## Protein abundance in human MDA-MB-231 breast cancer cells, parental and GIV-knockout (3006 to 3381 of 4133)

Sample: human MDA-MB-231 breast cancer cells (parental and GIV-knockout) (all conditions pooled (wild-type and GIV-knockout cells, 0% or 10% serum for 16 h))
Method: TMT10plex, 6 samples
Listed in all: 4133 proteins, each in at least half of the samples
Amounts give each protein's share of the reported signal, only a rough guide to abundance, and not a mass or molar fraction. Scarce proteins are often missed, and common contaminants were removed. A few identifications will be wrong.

Gene,Accession,Protein,Amount (ppm)
NR2F2,P24468,COUP transcription factor 2,25
INA,Q16352,Alpha-internexin,25
FRMD6,Q96NE9,FERM domain-containing protein 6,25
CCS,J3KNF4,Copper chaperone for superoxide dismutase,25
PPM1A,P35813,Protein phosphatase 1A,25
ALG9,Q9H6U8,"Alpha-1,2-mannosyltransferase ALG9",25
MRPL48,F5H702,39S ribosomal protein L48 mitochondrial,25
ANAPC16,Q96DE5,Anaphase-promoting complex subunit 16,25
GLA,A0A6Q8PFA9,Alpha-galactosidase,25
C3,P01024,Complement C3,25
CDK4,P11802,Cyclin-dependent kinase 4,25
LRRC40,Q9H9A6,Leucine-rich repeat-containing protein 40,25
SPINT2,O43291,Kunitz-type protease inhibitor 2,25
ECSIT,Q9BQ95,"Evolutionarily conserved signaling intermediate in Toll pathway, mitochondrial",25
CBR3,O75828,Carbonyl reductase [NADPH] 3,25
AFF4,Q9UHB7,AF4/FMR2 family member 4,25
HIP1,O00291,Huntingtin-interacting protein 1,25
TRRAP,F2Z2U4,Transformation/transcription domain-associated protein,25
CACNA2D1,P54289,Voltage-dependent calcium channel subunit alpha-2/delta-1,25
UBE2D1,A0A087WW00,Ubiquitin-conjugating enzyme E2 D1,25
PHAX,Q9H814,Phosphorylated adapter RNA export protein,25
NCAPG2,H0Y6U5,Condensin-2 complex subunit G2,25
ZNF318,Q5VUA4,Zinc finger protein 318,25
RAP1A,P62834,Ras-related protein Rap-1A,24
IL6ST,P40189,Interleukin-6 receptor subunit beta,24
XPNPEP3,Q9NQH7,Xaa-Pro aminopeptidase 3,24
SEC23B,A0A2R8YFH5,Protein transport protein SEC23,24
RPP40,A0A087X1N3,Ribonuclease P 40kDa subunit isoform CRA_c,24
ATP5ME,P56385,"ATP synthase F(0) complex subunit e, mitochondrial",24
SORCS2,Q96PQ0,VPS10 domain-containing receptor SorCS2,24
CDC42EP1,Q00587,Cdc42 effector protein 1,24
DYSF,O75923,Dysferlin,24
UBQLN2,Q9UHD9,Ubiquilin-2,24
MRPS11,P82912,Small ribosomal subunit protein uS11m,24
SNX4,O95219,Sorting nexin-4,24
GYS1,P13807,"Glycogen [starch] synthase, muscle",24
LNPK,Q9C0E8,Endoplasmic reticulum junction formation protein lunapark,24
NVL,O15381,Nuclear valosin-containing protein-like,24
ADAM8,P78325,Disintegrin and metalloproteinase domain-containing protein 8,24
GPHN,Q9NQX3,Gephyrin,24
AFAP1L2,Q8N4X5,Actin filament-associated protein 1-like 2,24
HMGCS1,Q01581,"Hydroxymethylglutaryl-CoA synthase, cytoplasmic",24
COIL,P38432,Coilin,24
ITSN1,F8W7U0,Intersectin-1,24
TMED1,Q13445,Transmembrane emp24 domain-containing protein 1,24
DCBLD2,Q96PD2,"Discoidin, CUB and LCCL domain-containing protein 2",24
NELFB,A0A5H1ZRP4,Negative elongation factor B,24
SURF4,Q5T8U5,Surfeit locus protein 4,24
LAS1L,A0A7I2V4E5,Ribosomal biogenesis protein LAS1L,24
CASP4,P49662,Caspase-4,24
ALDH3A1,I3L3I9,Aldehyde dehydrogenase dimeric NADP-preferring,24
ZNF787,Q6DD87,Zinc finger protein 787,24
DTD1,Q8TEA8,D-aminoacyl-tRNA deacylase 1,24
GLRX,P35754,Glutaredoxin-1,24
BRD2,P25440,Bromodomain-containing protein 2,24
SMPD4,A0A7P0TB24,Sphingomyelin phosphodiesterase 4,24
WARS2,Q9UGM6,"Tryptophan--tRNA ligase, mitochondrial",24
PTBP3,O95758,Polypyrimidine tract-binding protein 3,24
NME7,B4DXC8,Nucleoside diphosphate kinase 7,24
PTP4A1,A0A0D9SGK2,Protein tyrosine phosphatase type IVA 1,24
TYMS,P04818,Thymidylate synthase,24
LZIC,Q8WZA0,Protein LZIC,24
TFB1M,Q8WVM0,"Dimethyladenosine transferase 1, mitochondrial",23
MYADM,C9JJV6,Myeloid-associated differentiation marker,23
IL18,Q14116,Interleukin-18,23
SYF2,O95926,Pre-mRNA-splicing factor SYF2,23
USP47,Q96K76,Ubiquitin carboxyl-terminal hydrolase 47,23
C11orf98,E9PRG8,Uncharacterized protein C11orf98,23
PRTFDC1,Q9NRG1,Phosphoribosyltransferase domain-containing protein 1,23
RBMS2,Q15434,"RNA-binding motif, single-stranded-interacting protein 2",23
AKT1S1,Q96B36,Proline-rich AKT1 substrate 1,23
AGMAT,Q9BSE5,"Guanidino acid hydrolase, mitochondrial",23
DHX57,Q6P158,Putative ATP-dependent RNA helicase DHX57,23
NCAPD3,P42695,Condensin-2 complex subunit D3,23
UFM1,P61960,Ubiquitin-fold modifier 1,23
TEAD1,H0YE88,Transcriptional enhancer factor TEF-1,23
HNMT,P50135,Histamine N-methyltransferase,23
CPSF4,O95639,Cleavage and polyadenylation specificity factor subunit 4,23
BCAR1,P56945,Breast cancer anti-estrogen resistance protein 1,23
MOV10,Q5JR04,RNA helicase,23
TOR4A,Q9NXH8,Torsin-4A,23
NCOR1,O75376,Nuclear receptor corepressor 1,23
HDGFL3,Q9Y3E1,Hepatoma-derived growth factor-related protein 3,23
TCEAL4,Q96EI5,Transcription elongation factor A protein-like 4,23
CBLL1,Q75N03,E3 ubiquitin-protein ligase Hakai,23
PDLIM4,P50479,PDZ and LIM domain protein 4,23
FBXO22,Q8NEZ5,F-box only protein 22,23
DCTN6,O00399,Dynactin subunit 6,22
UACA,H0YNH8,Uveal autoantigen with coiled-coil domains and ankyrin repeats,22
TEX10,Q9NXF1,Testis-expressed protein 10,22
CASP3,P42574,Caspase-3,22
DIP2B,Q9P265,Disco-interacting protein 2 homolog B,22
NEDD4L,A0A6Q8PG51,E3 ubiquitin-protein ligase,22
EML2,K7EIK7,Echinoderm microtubule-associated protein-like 2,22
FOXRED1,Q96CU9,FAD-dependent oxidoreductase domain-containing protein 1,22
SMYD5,Q6GMV2,Protein-lysine N-trimethyltransferase SMYD5,22
CSK,P41240,Tyrosine-protein kinase CSK,22
ATP6V0D1,P61421,V-type proton ATPase subunit d 1,22
CC2D1B,Q5T0F9,Coiled-coil and C2 domain-containing protein 1B,22
ATP6AP1,Q15904,V-type proton ATPase subunit S1,22
DAXX,Q9UER7,Death domain-associated protein 6,22
ZGPAT,Q8N5A5,Zinc finger CCCH-type with G patch domain-containing protein,22
RIGI,O95786,Antiviral innate immune response receptor RIG-I,22
ANO10,Q9NW15,Anoctamin-10,22
EI24,O14681,Etoposide-induced protein 2.4 homolog,22
ATP5MK,Q96IX5,"ATP synthase F(0) complex subunit k, mitochondrial",22
ERI3,F6QUN3,ERI1 exoribonuclease 3,22
SBF1,O95248,Myotubularin-related protein 5,22
QRSL1,Q9H0R6,"Glutamyl-tRNA(Gln) amidotransferase subunit A, mitochondrial",22
PANK4,E9PHT6,4'-phosphopantetheine phosphatase,22
PIP4K2B,P78356,Phosphatidylinositol 5-phosphate 4-kinase type-2 beta,22
RBM33,H0Y3K4,RNA-binding protein 33,22
TAMM41,Q96BW9,"Phosphatidate cytidylyltransferase, mitochondrial",22
AKAP12,Q02952,A-kinase anchor protein 12,22
ACBD6,Q9BR61,Acyl-CoA-binding domain-containing protein 6,22
ACTBL2,Q562R1,Beta-actin-like protein 2,22
ATPAF1,Q5TC12,ATP synthase mitochondrial F1 complex assembly factor 1,22
GPT2,Q8TD30,Alanine aminotransferase 2,22
CBL,A0A1B0GW38,E3 ubiquitin-protein ligase CBL,21
MTFR1L,E9PRK5,Mitochondrial fission regulator 1-like,21
NXT1,Q9UKK6,NTF2-related export protein 1,21
HLTF,A0A0C4DGA6,Helicase-like transcription factor,21
DUS3L,Q96G46,tRNA-dihydrouridine(47) synthase [NAD(P)(+)]-like,21
KRAS,P01116,GTPase KRas,21
NBAS,A2RRP1,NBAS subunit of NRZ tethering complex,21
GPR89A,B7ZAQ6,Golgi pH regulator A,21
PLD1,Q13393,Phospholipase D1,21
SDCBP,O00560,Syntenin-1,21
STEEP1,Q9H5V9,STING ER exit protein,21
NDC1,Q9BTX1,Nucleoporin NDC1,21
SMYD3,Q9H7B4,Histone-lysine N-methyltransferase SMYD3,21
TK1,P04183,"Thymidine kinase, cytosolic",21
KIF1C,O43896,Kinesin-like protein KIF1C,21
PPP3R1,F6U1T9,Calcineurin subunit B type 1,21
TPBG,Q13641,Trophoblast glycoprotein,21
ARHGAP5,A0A0A0MSK6,Rho GTPase-activating protein 5,21
VAMP3,Q15836,Vesicle-associated membrane protein 3,21
CA12,B3KUB4,Carbonic anhydrase,21
VAMP7,P51809,Vesicle-associated membrane protein 7,21
SYNJ2BP,P57105,Synaptojanin-2-binding protein,21
CNBP,P62633,CCHC-type zinc finger nucleic acid binding protein,21
ARIH1,Q9Y4X5,E3 ubiquitin-protein ligase ARIH1,21
FKBP15,Q5T1M5,FK506-binding protein 15,21
SEL1L,Q9UBV2,Protein sel-1 homolog 1,21
PSMB10,P40306,Proteasome subunit beta type-10,21
SP1,P08047,Transcription factor Sp1,21
MRPL23,Q16540,Large ribosomal subunit protein uL23m,21
ATPAF2,Q8N5M1,ATP synthase mitochondrial F1 complex assembly factor 2,21
HERC4,Q5GLZ8,Probable E3 ubiquitin-protein ligase HERC4,21
RAP1GDS1,P52306,Rap1 GTPase-GDP dissociation stimulator 1,21
HSD17B8,Q92506,(3R)-3-hydroxyacyl-CoA dehydrogenase,21
ANTXR1,Q9H6X2,Anthrax toxin receptor 1,21
SAR1B,Q9Y6B6,Small COPII coat GTPase SAR1B,21
COG7,P83436,Conserved oligomeric Golgi complex subunit 7,21
FLYWCH2,Q96CP2,FLYWCH family member 2,21
DPP7,Q9UHL4,Dipeptidyl peptidase 2,21
PCCB,P05166,"Propionyl-CoA carboxylase beta chain, mitochondrial",21
HS1BP3,Q53T59,HCLS1-binding protein 3,21
NOL3,H3BUP2,Nucleolar protein 3,21
PGPEP1,Q9NXJ5,Pyroglutamyl-peptidase 1,21
RFC3,P40938,Replication factor C subunit 3,21
RHOC,Q5JR08,Rho-related GTP-binding protein RhoC,21
THG1L,Q9NWX6,Probable tRNA(His) guanylyltransferase,21
NISCH,Q9Y2I1,Nischarin,21
QDPR,P09417,Dihydropteridine reductase,21
CENPB,P07199,Major centromere autoantigen B,21
MED20,Q9H944,Mediator of RNA polymerase II transcription subunit 20,21
PSMB2,P49721,Proteasome subunit beta type-2,21
NLE1,Q9NVX2,Notchless protein homolog 1,21
EGLN1,Q9GZT9,Egl nine homolog 1,21
BCKDK,O14874,Branched-chain alpha-ketoacid dehydrogenase kinase,21
DCTPP1,Q9H773,dCTP pyrophosphatase 1,20
GMPR2,H0YNJ6,GMP reductase,20
CUTA,O60888,Protein CutA,20
NAPRT,G5E977,Nicotinate phosphoribosyltransferase,20
MED14,O60244,Mediator of RNA polymerase II transcription subunit 14,20
TMEM120A,A0A087WZA9,Ion channel TACAN,20
GFPT2,O94808,Glutamine--fructose-6-phosphate aminotransferase [isomerizing] 2,20
GABARAPL2,H3BSM5,Gamma-aminobutyric acid receptor-associated protein-like 2,20
TRIM24,O15164,Transcription intermediary factor 1-alpha,20
SAMD1,Q6SPF0,Sterile alpha motif domain-containing protein 1,20
NECAP1,F5GYH1,Adaptin ear-binding coat-associated protein 1,20
ELP6,C9JLH5,Elongator complex protein 6,20
KMT2A,Q03164,Histone-lysine N-methyltransferase 2A,20
OSMR,Q99650,Oncostatin-M-specific receptor subunit beta,20
EARS2,Q5JPH6,"Nondiscriminating glutamyl-tRNA synthetase EARS2, mitochondrial",20
RCC1L,Q96I51,RCC1-like G exchanging factor-like protein,20
ZNF24,P17028,Zinc finger protein 24,20
RAB8A,P61006,Ras-related protein Rab-8A,20
NOTCH2,Q04721,Neurogenic locus notch homolog protein 2,20
CGGBP1,C9JUJ0,CGG triplet repeat-binding protein 1,20
NFYA,P23511,Nuclear transcription factor Y subunit alpha,20
CCDC134,Q9H6E4,Coiled-coil domain-containing protein 134,20
C11orf68,Q9H3H3,UPF0696 protein C11orf68,20
SS18,Q15532,Protein SSXT,20
DGLUCY,H0YB62,D-glutamate cyclase mitochondrial,20
SCARB1,A0A7P0T9I2,Scavenger receptor class B member 1,20
TTN,Q8WZ42,Titin,20
PRIM1,P49642,DNA primase small subunit,20
CD74,P04233,HLA class II histocompatibility antigen gamma chain,20
MVK,F5H8H2,Mevalonate kinase,20
SUMO1,P63165,Small ubiquitin-related modifier 1,20
PNISR,A0A2R8Y2Y1,Arginine/serine-rich protein PNISR,20
MPI,H3BMZ9,Mannose-6-phosphate isomerase,20
GPAA1,O43292,GPI-anchor transamidase component GPAA1,20
SPCS3,P61009,Signal peptidase complex subunit 3,20
PAFAH1B2,P68402,Platelet-activating factor acetylhydrolase IB subunit alpha2,20
IKBKG,A0A087X1B1,NF-kappa-B essential modulator,20
DECR2,Q4VXZ8,Peroxisomal 2 4-dienoyl-CoA reductase [(3E)-enoyl-CoA-producing],20
CARMIL1,Q5VZK9,F-actin-uncapping protein LRRC16A,19
ZC3H14,Q6PJT7,Zinc finger CCCH domain-containing protein 14,19
ARMCX1,Q9P291,Armadillo repeat-containing X-linked protein 1,19
SMARCA2,F6VDE0,Probable global transcription activator SNF2L2,19
NAA25,Q14CX7,"N-alpha-acetyltransferase 25, NatB auxiliary subunit",19
DHX38,Q92620,Pre-mRNA-splicing factor ATP-dependent RNA helicase PRP16,19
MT2A,P02795,Metallothionein-2,19
SH3BGRL3,Q5T123,SH3 domain-binding glutamic acid-rich-like protein 3,19
XPO7,Q9UIA9,Exportin-7,19
RABGAP1,Q9Y3P9,Rab GTPase-activating protein 1,19
PALS1,Q8N3R9,Protein PALS1,19
CIT,O14578,Citron Rho-interacting kinase,19
ERMP1,Q7Z2K6,Endoplasmic reticulum metallopeptidase 1,19
CDK6,Q00534,Cyclin-dependent kinase 6,19
MARS2,Q96GW9,"Methionine--tRNA ligase, mitochondrial",19
AKAP13,Q12802,A-kinase anchor protein 13,19
RNGTT,O60942,mRNA-capping enzyme,19
SMAD4,K7EIU8,Mothers against decapentaplegic homolog,19
POLR1B,Q9H9Y6,DNA-directed RNA polymerase I subunit RPA2,19
UBE3A,A0A6Q8PHE5,Ubiquitin-protein ligase E3A,19
TXLNG,Q9NUQ3,Gamma-taxilin,19
CD109,Q6YHK3,CD109 antigen,19
RBM7,Q9Y580,RNA-binding protein 7,19
LPGAT1,Q92604,Acyl-CoA:lysophosphatidylglycerol acyltransferase 1,19
ERGIC3,A0A1W2PPS8,Endoplasmic reticulum-Golgi intermediate compartment protein 3,19
NSMCE4A,Q9NXX6,Non-structural maintenance of chromosomes element 4 homolog A,19
ANTXR2,A0A7P0TAR4,Anthrax toxin receptor 2,19
GALNT3,C9J2C3,Polypeptide N-acetylgalactosaminyltransferase 3,19
GTF2E2,P29084,Transcription initiation factor IIE subunit beta,19
CTTNBP2NL,Q9P2B4,CTTNBP2 N-terminal-like protein,19
HSPB8,A0A6Q8PGM6,Heat shock protein beta-8,19
RPP25,Q9BUL9,Ribonuclease P protein subunit p25,19
PDE3A,Q14432,"cGMP-inhibited 3',5'-cyclic phosphodiesterase 3A",19
RBBP9,O75884,Serine hydrolase RBBP9,19
TOE1,Q96GM8,Target of EGR1 protein 1,19
C8orf33,Q9H7E9,UPF0488 protein C8orf33,19
NT5C,Q8TCD5,"5'(3')-deoxyribonucleotidase, cytosolic type",19
CDCA5,Q96FF9,Sororin,19
GNB4,A0A7I2S2S9,Guanine nucleotide-binding protein subunit beta-4,19
SYNPO,Q8N3V7,Synaptopodin,19
YTHDC2,Q9H6S0,3'-5' RNA helicase YTHDC2,19
ATP6V1D,Q9Y5K8,V-type proton ATPase subunit D,19
SLC30A9,Q6PML9,"Proton-coupled zinc antiporter SLC30A9, mitochondrial",19
NUB1,H3BM14,NEDD8 ultimate buster 1,19
CDC123,O75794,Translation initiation factor eIF2 assembly protein,19
RPUSD2,Q8IZ73,Pseudouridylate synthase RPUSD2,18
HPS6,Q86YV9,BLOC-2 complex member HPS6,18
NME1,P15531,Nucleoside diphosphate kinase A,18
RHOT1,Q8IXI2,Mitochondrial Rho GTPase 1,18
LAMTOR2,Q9Y2Q5,Ragulator complex protein LAMTOR2,18
COQ5,Q5HYK3,"2-methoxy-6-polyprenyl-1,4-benzoquinol methylase, mitochondrial",18
ROCK1,Q13464,Rho-associated protein kinase 1,18
ADAM15,Q13444,Disintegrin and metalloproteinase domain-containing protein 15,18
DCAF1,Q9Y4B6,DDB1- and CUL4-associated factor 1,18
SAP30L,Q9HAJ7,Histone deacetylase complex subunit SAP30L,18
MARK2,E7ETY4,Non-specific serine/threonine protein kinase,18
STRIP1,Q5VSL9,Striatin-interacting protein 1,18
GGT1,P19440,Glutathione hydrolase 1 proenzyme,18
SNX17,Q15036,Sorting nexin-17,18
TUBGCP2,A0A804HL95,Gamma-tubulin complex component 2,18
BRCC3,X6RJS7,Lys-63-specific deubiquitinase,18
AKR1C2,B4DK69,Aldo-keto reductase family 1 member C2,18
IGFBP4,P22692,Insulin-like growth factor-binding protein 4,18
INTS14,H3BRY6,Integrator complex subunit 14,18
PPOX,A0A494C146,Protoporphyrinogen oxidase,18
TPD52L1,E9PPQ1,Tumor protein D53,18
FN3KRP,Q9HA64,Ketosamine-3-kinase,18
ADPGK,Q9BRR6,ADP-dependent glucokinase,18
FAM91A1,E7ER68,Protein FAM91A1,18
LAMA5,O15230,Laminin subunit alpha-5,18
TUBB2A,Q13885,Tubulin beta-2A chain,18
ARFRP1,Q13795,ADP-ribosylation factor-related protein 1,18
ZNF148,Q9UQR1,Zinc finger protein 148,18
SUDS3,Q9H7L9,Sin3 histone deacetylase corepressor complex component SDS3,18
PTDSS1,P48651,Phosphatidylserine synthase 1,18
IBA57,Q5T440,"Iron-sulfur cluster assembly factor IBA57, mitochondrial",18
TGFB1I1,O43294,Transforming growth factor beta-1-induced transcript 1 protein,18
TRIO,E7EPJ7,Non-specific serine/threonine protein kinase,18
NCKIPSD,Q9NZQ3,NCK-interacting protein with SH3 domain,18
CWF19L1,Q69YN2,CWF19-like protein 1,18
POLA2,Q14181,DNA polymerase alpha subunit B,17
YTHDF3,A0A087WY31,YTH domain-containing family protein 3,17
P3H2,Q8IVL5,Prolyl 3-hydroxylase 2,17
FAM76B,F5GX09,Protein FAM76B,17
PRRC2B,Q5JSZ5,Protein PRRC2B,17
UMPS,P11172,Uridine 5'-monophosphate synthase,17
DBNL,Q9UJU6,Drebrin-like protein,17
RSL24D1,H3BMQ2,Probable ribosome biogenesis protein RLP24,17
FKBP7,Q9Y680,Peptidyl-prolyl cis-trans isomerase FKBP7,17
EDC3,Q96F86,Enhancer of mRNA-decapping protein 3,17
FN3K,Q9H479,Fructosamine-3-kinase,17
CLIC6,Q96NY7,Chloride intracellular channel protein 6,17
H6PD,O95479,GDH/6PGL endoplasmic bifunctional protein,17
SSU72,Q9NP77,RNA polymerase II subunit A C-terminal domain phosphatase SSU72,17
CTNND1,C9JZR2,Catenin delta-1,17
CCDC43,Q96MW1,Coiled-coil domain-containing protein 43,17
GNG5,P63218,Guanine nucleotide-binding protein G(I)/G(S)/G(O) subunit gamma-5,17
ACTN1,P12814,Alpha-actinin-1,17
MET,P08581,Hepatocyte growth factor receptor,17
ARMC10,Q8N2F6,Armadillo repeat-containing protein 10,17
PI4K2B,Q8TCG2,Phosphatidylinositol 4-kinase type 2-beta,17
ARPC1A,Q92747,Actin-related protein 2/3 complex subunit 1A,17
PTPN12,Q05209,Tyrosine-protein phosphatase non-receptor type 12,17
EIF4G1,Q04637,Eukaryotic translation initiation factor 4 gamma 1,17
EXOC6B,Q9Y2D4,Exocyst complex component 6B,17
WNK1,F5GWT4,Non-specific serine/threonine protein kinase,17
PLAUR,M0R1I2,Urokinase plasminogen activator surface receptor,17
ZMYND8,H7C4X9,Protein kinase C-binding protein 1,17
MRGBP,Q9NV56,MRG/MORF4L-binding protein,17
FMNL1,O95466,Formin-like protein 1,17
EHBP1,Q8NDI1,EH domain-binding protein 1,17
FTO,Q9C0B1,Alpha-ketoglutarate-dependent dioxygenase FTO,17
RAB5C,P51148,Ras-related protein Rab-5C,17
VIRMA,Q69YN4,Protein virilizer homolog,17
STAT6,H0YJH6,Signal transducer and activator of transcription,17
SCAMP2,O15127,Secretory carrier-associated membrane protein 2,17
IFIT5,Q13325,Interferon-induced protein with tetratricopeptide repeats 5,17
S100A13,Q99584,Protein S100-A13,17
KIAA1217,Q5T5P2,Sickle tail protein homolog,17
ASAP1,Q9ULH1,"Arf-GAP with SH3 domain, ANK repeat and PH domain-containing protein 1",17
KAT8,Q9H7Z6,Histone acetyltransferase KAT8,17
PARD6B,Q9BYG5,Partitioning defective 6 homolog beta,17
NCK1,P16333,SH2/SH3 adapter protein NCK1,17
CCDC59,F8VNY5,Thyroid transcription factor 1-associated protein 26,17
TNPO2,O14787,Transportin-2,17
EXOSC8,Q96B26,Exosome complex component RRP43,17
SHC1,Q5T182,SHC-transforming protein 1,16
SF3B6,Q9Y3B4,Splicing factor 3B subunit 6,16
ALG5,A0A7P0T850,Dolichyl-phosphate beta-glucosyltransferase,16
USP13,A0A7P0TAP9,Ubiquitin carboxyl-terminal hydrolase,16
ACYP2,U3KPX1,Acylphosphatase,16
RSBN1L,Q6PCB5,Lysine-specific demethylase RSBN1L,16
LIMCH1,D6RD46,LIM and calponin homology domains-containing protein 1,16
MTA1,E7ESY4,Metastasis-associated protein MTA1,16
MIDEAS,Q6PJG2,Mitotic deacetylase-associated SANT domain protein,16
SMOC1,Q9H4F8,SPARC-related modular calcium-binding protein 1,16
TCIRG1,Q13488,V-type proton ATPase 116 kDa subunit a 3,16
BORCS6,Q96GS4,BLOC-1-related complex subunit 6,16
BAG1,J3QTA2,BAG family molecular chaperone regulator 1,16
DYNLT1,P63172,Dynein light chain Tctex-type 1,16
TFPI,P10646,Tissue factor pathway inhibitor,16
B4DLN1,B4DLN1,cDNA FLJ60124 highly similar to Mitochondrial dicarboxylate carrier,16
MRPL21,Q7Z2W9,Large ribosomal subunit protein bL21m,16
GOLPH3,Q9H4A6,Golgi phosphoprotein 3,16
SYPL1,C9JYN0,Synaptophysin-like protein 1,16
PSMG2,Q969U7,Proteasome assembly chaperone 2,16
ZNF143,E7EN86,Zinc finger protein 143,16
SNX15,Q9NRS6,Sorting nexin-15,16
CENPV,Q7Z7K6,Centromere protein V,16
PARS2,Q7L3T8,"Probable proline--tRNA ligase, mitochondrial",16
NHSL3,Q9P206,NHS-like protein 3,16
SRPK2,P78362,SRSF protein kinase 2,16
PEA15,Q15121,Astrocytic phosphoprotein PEA-15,16
FRG1,Q14331,Protein FRG1,16
DYNLL1,P63167,"Dynein light chain 1, cytoplasmic",16
EP300,A0A669KB12,Histone acetyltransferase,16
TSEN34,A0A590UJ73,tRNA-splicing endonuclease subunit Sen34,16
SCAF11,F8VXG7,Protein SCAF11,16
CST4,P01036,Cystatin-S,16
ALAD,P13716,Delta-aminolevulinic acid dehydratase,16
PHF23,Q9BUL5,PHD finger protein 23,16
ZCRB1,Q8TBF4,Zinc finger CCHC-type and RNA-binding motif-containing protein 1,16
TBC1D4,O60343,TBC1 domain family member 4,16
PRIM2,P49643,DNA primase large subunit,16
SNAP29,O95721,Synaptosomal-associated protein 29,16
PABPC1,P11940,Polyadenylate-binding protein 1,16
GTF2H4,Q92759,General transcription factor IIH subunit 4,16